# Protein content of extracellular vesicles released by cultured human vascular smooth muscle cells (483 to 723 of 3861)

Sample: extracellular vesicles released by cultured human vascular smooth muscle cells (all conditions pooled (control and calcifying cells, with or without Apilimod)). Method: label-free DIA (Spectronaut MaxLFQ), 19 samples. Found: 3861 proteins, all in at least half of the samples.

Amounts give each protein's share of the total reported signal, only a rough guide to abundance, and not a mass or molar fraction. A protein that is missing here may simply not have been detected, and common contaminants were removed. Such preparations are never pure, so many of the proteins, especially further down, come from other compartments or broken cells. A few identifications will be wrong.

CAMK2D (Calcium/calmodulin-dependent protein kinase type II subunit delta): 0.037%; PARK7 (Parkinson disease protein 7): 0.037%; ATP2B4 (Plasma membrane calcium-transporting ATPase 4): 0.036%; CS (Citrate synthase, mitochondrial): 0.036%; TMX1 (Thioredoxin-related transmembrane protein 1): 0.036%; EIF2S1 (Eukaryotic translation initiation factor 2 subunit 1): 0.036%; EIF3H (Eukaryotic translation initiation factor 3 subunit H): 0.036%; SLC2A1 (Solute carrier family 2, facilitated glucose transporter member 1): 0.036%, seen in 18 of 19; ACO1 (Cytoplasmic aconitate hydratase): 0.036%; MCAM (Cell surface glycoprotein MUC18): 0.036%; TARS1 (Threonine--tRNA ligase 1, cytoplasmic): 0.036%; AK1 (Adenylate kinase isoenzyme 1): 0.036%; PRSS23 (Serine protease 23): 0.036%; COL4A2 (Collagen alpha-2(IV) chain): 0.036%; PSMC4 (26S proteasome regulatory subunit 6B): 0.035%; EHD3 (EH domain-containing protein 3): 0.035%; CTPS1 (CTP synthase 1): 0.035%.
EZR (Ezrin): 0.035%; ADAM9 (Disintegrin and metalloproteinase domain-containing protein 9): 0.035%; HM13 (Signal peptide peptidase): 0.035%; PSMC6 (26S proteasome regulatory subunit 10B): 0.035%; EIF6 (Eukaryotic translation initiation factor 6): 0.035%; BST1 (ADP-ribosyl cyclase/cyclic ADP-ribose hydrolase 2): 0.035%, seen in 18 of 19; FAP (Prolyl endopeptidase FAP): 0.035%; DDX3X (ATP-dependent RNA helicase DDX3X): 0.035%; RAB8A (Ras-related protein Rab-8A): 0.034%; PSMD7 (26S proteasome non-ATPase regulatory subunit 7): 0.034%; DNAJA1 (DnaJ homolog subfamily A member 1): 0.034%; PTGES3 (Prostaglandin E synthase 3): 0.034%, seen in 18 of 19; HSPE1 (10 kDa heat shock protein, mitochondrial): 0.034%; PGRMC2 (Membrane-associated progesterone receptor component 2): 0.034%; ATP6V1B2 (V-type proton ATPase subunit B, brain isoform): 0.034%; EIF5A (Eukaryotic translation initiation factor 5A-1): 0.034%; GART (Trifunctional purine biosynthetic protein adenosine-3): 0.034%.
VDAC3 (Non-selective voltage-gated ion channel VDAC3): 0.033%; PSMD11 (26S proteasome non-ATPase regulatory subunit 11): 0.033%; HNRNPUL2 (Heterogeneous nuclear ribonucleoprotein U-like protein 2): 0.033%; TLN1 (Talin-1): 0.033%; DAD1 (Dolichyl-diphosphooligosaccharide--protein glycosyltransferase subunit DAD1): 0.033%; APLP2 (Amyloid beta precursor like protein 2): 0.033%, seen in 18 of 19; RAB1A (Ras-related protein Rab-1A): 0.033%; ATP2A2 (Sarcoplasmic/endoplasmic reticulum calcium ATPase 2): 0.033%; MAPK1 (Mitogen-activated protein kinase 1): 0.033%; SDC2 (Syndecan-2): 0.033%; JAK1 (Tyrosine-protein kinase JAK1): 0.033%; SEPTIN11 (Septin-11): 0.033%; TMED9 (Transmembrane emp24 domain-containing protein 9): 0.033%, seen in 18 of 19; PDLIM1 (PDZ and LIM domain protein 1): 0.032%; PSME2 (Proteasome activator complex subunit 2): 0.032%; NSDHL (Sterol-4-alpha-carboxylate 3-dehydrogenase, decarboxylating): 0.032%; CYFIP1 (Cytoplasmic FMR1-interacting protein 1): 0.032%.
UBE2M (NEDD8-conjugating enzyme Ubc12): 0.032%; YES1 (Tyrosine-protein kinase Yes): 0.032%; IGSF8 (Immunoglobulin superfamily member 8): 0.032%; LOXL2 (Lysyl oxidase homolog 2): 0.032%; ERP44 (Endoplasmic reticulum resident protein 44): 0.032%; CARHSP1 (Calcium-regulated heat-stable protein 1): 0.032%, seen in 18 of 19; COL1A2 (Collagen alpha-2(I) chain): 0.032%; ERP29 (Endoplasmic reticulum resident protein 29): 0.031%; RPL5 (Large ribosomal subunit protein uL18): 0.031%; APRT (Adenine phosphoribosyltransferase): 0.031%; PRKCSH (Glucosidase 2 subunit beta): 0.031%; RAB21 (Ras-related protein Rab-21): 0.031%; RPL23A (Large ribosomal subunit protein uL23): 0.031%; ETFB (Electron transfer flavoprotein subunit beta): 0.031%; EIF3A (Eukaryotic translation initiation factor 3 subunit A): 0.031%; APP (Amyloid-beta precursor protein): 0.031%, seen in 16 of 19; CHMP4B (Charged multivesicular body protein 4b): 0.031%.
GLO1 (Lactoylglutathione lyase): 0.031%; DDTL/DDT (D-dopachrome decarboxylase-like protein): 0.031%, seen in 18 of 19; QARS1 (Glutamine--tRNA ligase): 0.03%; P4HA2 (Prolyl 4-hydroxylase subunit alpha-2): 0.03%; PSMD12 (26S proteasome non-ATPase regulatory subunit 12): 0.03%; ARPC2 (Actin-related protein 2/3 complex subunit 2): 0.03%; ATP6V0D1 (V-type proton ATPase subunit d 1): 0.03%; CACNA2D1 (Voltage-dependent calcium channel subunit alpha-2/delta-1): 0.03%; LASP1 (LIM and SH3 domain protein 1): 0.03%; FKBP4 (Peptidyl-prolyl cis-trans isomerase FKBP4): 0.03%; MBOAT7 (Membrane-bound acylglycerophosphatidylinositol O-acyltransferase MBOAT7): 0.03%; P4HA1 (Prolyl 4-hydroxylase subunit alpha-1): 0.03%; SNX3 (Sorting nexin-3): 0.03%; CTSB (Cathepsin B): 0.03%; HNRNPA1 (Heterogeneous nuclear ribonucleoprotein A1): 0.03%; SAMHD1 (Deoxynucleoside triphosphate triphosphohydrolase SAMHD1): 0.03%; HSPA4 (Heat shock 70 kDa protein 4): 0.03%.
COTL1 (Coactosin-like protein): 0.03%; TIMP3 (Metalloproteinase inhibitor 3): 0.03%, seen in 18 of 19; CALD1 (Caldesmon): 0.029%; USP14 (Ubiquitin carboxyl-terminal hydrolase 14): 0.029%; CD276 (CD276 antigen): 0.029%; PHB2 (Prohibitin-2): 0.029%; PTMS (Parathymosin): 0.029%; ARHGDIA (Rho GDP-dissociation inhibitor 1): 0.029%; MARS1 (Methionine--tRNA ligase, cytoplasmic): 0.029%; NPEPPS (Puromycin-sensitive aminopeptidase): 0.029%; FDPS (Farnesyl pyrophosphate synthase): 0.029%; FLNB (Filamin-B): 0.029%; ICAM1 (Intercellular adhesion molecule 1): 0.029%; NPC1 (NPC intracellular cholesterol transporter 1): 0.029%; TMEM59 (Transmembrane protein 59): 0.029%, seen in 17 of 19; SH3GL1 (Endophilin-A2): 0.029%; SPTAN1 (Spectrin alpha chain, non-erythrocytic 1): 0.029%.
GDF15 (Growth/differentiation factor 15): 0.029%, seen in 18 of 19; EPHX1 (Epoxide hydrolase 1): 0.029%; PSMD3 (26S proteasome non-ATPase regulatory subunit 3): 0.029%; HNRNPF (Heterogeneous nuclear ribonucleoprotein F): 0.029%; NONO (Non-POU domain-containing octamer-binding protein): 0.029%; IFIT3 (Interferon-induced protein with tetratricopeptide repeats 3): 0.029%; IARS1 (Isoleucine--tRNA ligase, cytoplasmic): 0.029%; MPZL1 (Myelin protein zero-like protein 1): 0.029%; GLIPR2 (Golgi-associated plant pathogenesis-related protein 1): 0.028%, seen in 18 of 19; ETFA (Electron transfer flavoprotein subunit alpha, mitochondrial): 0.028%; CPNE3 (Copine-3): 0.028%; RPL38 (Large ribosomal subunit protein eL38): 0.028%, seen in 18 of 19; RPL23 (Large ribosomal subunit protein uL14): 0.028%; SLC7A5 (Large neutral amino acids transporter small subunit 1): 0.028%, seen in 18 of 19; DNAJA2 (DnaJ homolog subfamily A member 2): 0.028%; TPBG (Trophoblast glycoprotein): 0.028%; SRSF3 (Serine/arginine-rich splicing factor 3): 0.028%.
SEC31A (Protein transport protein Sec31A): 0.028%; AHCY (Adenosylhomocysteinase): 0.028%, seen in 18 of 19; UBE2N (Ubiquitin-conjugating enzyme E2 N): 0.028%; TMEM106B (Transmembrane protein 106B): 0.028%; RPL9 (Large ribosomal subunit protein uL6): 0.028%, seen in 18 of 19; MYO1B (Unconventional myosin-Ib): 0.028%; RAB18 (Ras-related protein Rab-18): 0.028%; HNRNPR (Heterogeneous nuclear ribonucleoprotein R): 0.028%; LARS1 (Leucine--tRNA ligase, cytoplasmic): 0.028%; SEPTIN2 (Septin-2): 0.028%; ACTL6A (Actin-like protein 6A): 0.027%; ACOT7 (Cytosolic acyl coenzyme A thioester hydrolase): 0.027%; CD46 (Membrane cofactor protein): 0.027%; ITGB5 (Integrin beta-5): 0.027%; IST1 (IST1 homolog): 0.027%; ACADVL (Very long-chain specific acyl-CoA dehydrogenase, mitochondrial): 0.027%; CBR1 (Carbonyl reductase [NADPH] 1): 0.027%.
TMED10 (Transmembrane emp24 domain-containing protein 10): 0.027%; HP1BP3 (Heterochromatin protein 1-binding protein 3): 0.027%; DHCR7 (7-dehydrocholesterol reductase): 0.027%, seen in 18 of 19; AP2B1 (AP-2 complex subunit beta): 0.027%; CAVIN3 (Caveolae-associated protein 3): 0.027%; MOXD1 (DBH-like monooxygenase protein 1): 0.026%; PSMD6 (26S proteasome non-ATPase regulatory subunit 6): 0.026%; PGRMC1 (Membrane-associated progesterone receptor component 1): 0.026%; NME1 (Nucleoside diphosphate kinase A): 0.026%; LHFPL2 (LHFPL tetraspan subfamily member 2 protein): 0.026%; SLC39A1 (Zinc transporter ZIP1): 0.026%, seen in 16 of 19; LUC7L2 (Putative RNA-binding protein Luc7-like 2): 0.026%; LAMB1 (Laminin subunit beta-1): 0.026%; ISG15 (Ubiquitin-like protein ISG15): 0.026%; ARL8B (ADP-ribosylation factor-like protein 8B): 0.026%, seen in 17 of 19; ESD (S-formylglutathione hydrolase): 0.026%; EIF3K (Eukaryotic translation initiation factor 3 subunit K): 0.026%.
VARS1 (Valine--tRNA ligase): 0.026%; SDC4 (Syndecan-4): 0.026%, seen in 17 of 19; PSMB7 (Proteasome subunit beta type-7): 0.026%; HEXB (Beta-hexosaminidase subunit beta): 0.026%; MAP2K1 (Dual specificity mitogen-activated protein kinase kinase 1): 0.026%; SAR1A (Small COPII coat GTPase SAR1A): 0.026%; SUB1 (Activated RNA polymerase II transcriptional coactivator p15): 0.026%, seen in 18 of 19; TSPO (Translocator protein): 0.025%, seen in 14 of 19; NAGK (N-acetyl-D-glucosamine kinase): 0.025%; PPA1 (Inorganic pyrophosphatase): 0.025%; SLC7A1 (High affinity cationic amino acid transporter 1): 0.025%; DHCR24 (Delta(24)-sterol reductase): 0.025%, seen in 18 of 19; DDX1 (ATP-dependent RNA helicase DDX1): 0.025%; MME (Neprilysin): 0.025%, seen in 17 of 19; MT2A/MT1G/MT1X (Metallothionein-2): 0.025%, seen in 17 of 19; TGM2 (Protein-glutamine gamma-glutamyltransferase 2): 0.025%; U2AF1 (Splicing factor U2AF 35 kDa subunit): 0.025%.
RTCB (RNA-splicing ligase RtcB homolog): 0.025%; SLC35B2 (Adenosine 3'-phospho 5'-phosphosulfate transporter 1): 0.025%; RP2 (Protein XRP2): 0.025%; MXRA8 (Matrix remodeling-associated protein 8): 0.025%, seen in 16 of 19; ATP1B1 (Sodium/potassium-transporting ATPase subunit beta-1): 0.025%; SLC44A1 (Choline transporter-like protein 1): 0.025%; SMS (Spermine synthase): 0.025%; ARPC1B (Actin-related protein 2/3 complex subunit 1B): 0.025%; MAPRE1 (Microtubule-associated protein RP/EB family member 1): 0.025%; HMGCS1 (Hydroxymethylglutaryl-CoA synthase, cytoplasmic): 0.025%, seen in 17 of 19; SLC30A1 (Proton-coupled zinc antiporter SLC30A1): 0.025%; TNPO1 (Transportin-1): 0.025%; RHEB (GTP-binding protein Rheb): 0.024%; SNX17 (Sorting nexin-17): 0.024%, seen in 17 of 19; DDX39B (Spliceosome RNA helicase DDX39B): 0.024%; AP2S1 (AP-2 complex subunit sigma): 0.024%, seen in 18 of 19; TNFRSF10B (Tumor necrosis factor receptor superfamily member 10B): 0.024%, seen in 18 of 19.
GJA1 (Gap junction alpha-1 protein): 0.024%, seen in 18 of 19; EIF4A3 (Eukaryotic initiation factor 4A-III): 0.024%; UGP2 (UTP--glucose-1-phosphate uridylyltransferase): 0.024%; PRKAR1A (cAMP-dependent protein kinase type I-alpha regulatory subunit): 0.024%; SLC1A4 (Neutral amino acid transporter A): 0.024%; NDRG1 (Protein NDRG1): 0.024%; HNRNPL (Heterogeneous nuclear ribonucleoprotein L): 0.024%; GREM1 (Gremlin-1): 0.024%; SCARB1 (Scavenger receptor class B member 1): 0.024%, seen in 17 of 19; ARCN1 (Coatomer subunit delta): 0.024%; SFXN1 (Sideroflexin-1): 0.024%; GDI1 (Rab GDP dissociation inhibitor alpha): 0.024%; RAB23 (Ras-related protein Rab-23): 0.024%; VPS29 (Vacuolar protein sorting-associated protein 29): 0.023%, seen in 18 of 19; PPP1CB (Serine/threonine-protein phosphatase PP1-beta catalytic subunit): 0.023%; CANX (Calnexin): 0.023%; GNAQ (Guanine nucleotide-binding protein G(q) subunit alpha): 0.023%.
ANTXR2 (Anthrax toxin receptor 2): 0.023%; HDLBP (Vigilin): 0.023%; PRAF2 (PRA1 family protein 2): 0.023%; NSF (Vesicle-fusing ATPase): 0.023%; BLVRA (Biliverdin reductase A): 0.023%; RALY (RNA-binding protein Raly): 0.023%; SLC2A3 (Solute carrier family 2, facilitated glucose transporter member 3): 0.023%, seen in 18 of 19; GLRX3 (Glutaredoxin-3): 0.023%; ATP5MG (ATP synthase F(0) complex subunit g, mitochondrial): 0.023%; PSMC1 (26S proteasome regulatory subunit 4): 0.023%; NAP1L1 (Nucleosome assembly protein 1-like 1): 0.023%; SEC61B (Protein transport protein Sec61 subunit beta): 0.023%; EPB41L2 (Band 4.1-like protein 2): 0.023%; CLDN11 (Claudin-11): 0.023%, seen in 18 of 19; OAS2 (2'-5'-oligoadenylate synthase 2): 0.023%, seen in 18 of 19; RAC2 (Ras-related C3 botulinum toxin substrate 2): 0.023%, seen in 18 of 19; PSMD1 (26S proteasome non-ATPase regulatory subunit 1): 0.023%.
PACSIN2 (Protein kinase C and casein kinase substrate in neurons protein 2): 0.023%; GPC1 (Glypican-1): 0.023%, seen in 18 of 19; PSMB2 (Proteasome subunit beta type-2): 0.023%; SNRPD2 (Small nuclear ribonucleoprotein Sm D2): 0.023%, seen in 18 of 19; HSD17B10 (3-hydroxyacyl-CoA dehydrogenase type-2): 0.023%; OXSR1 (Serine/threonine-protein kinase OSR1): 0.022%; DYNC1I2 (Cytoplasmic dynein 1 intermediate chain 2): 0.022%; SSBP1 (Single-stranded DNA-binding protein, mitochondrial): 0.022%; CUTA (Protein CutA): 0.022%; M6PR (Cation-dependent mannose-6-phosphate receptor): 0.022%; PSMB3 (Proteasome subunit beta type-3): 0.022%; AKR1A1 (Aldo-keto reductase family 1 member A1): 0.022%; RFTN1 (Raftlin): 0.022%; EMILIN1 (EMILIN-1): 0.022%; LMF2 (Lipase maturation factor 2): 0.022%; ARL8A (ADP-ribosylation factor-like protein 8A): 0.022%; DNM1L (Dynamin-1-like protein): 0.022%.
RRBP1 (Ribosome-binding protein 1): 0.022%; PPP2CA (Serine/threonine-protein phosphatase 2A catalytic subunit alpha isoform): 0.022%; RANGAP1 (Ran GTPase-activating protein 1): 0.022%.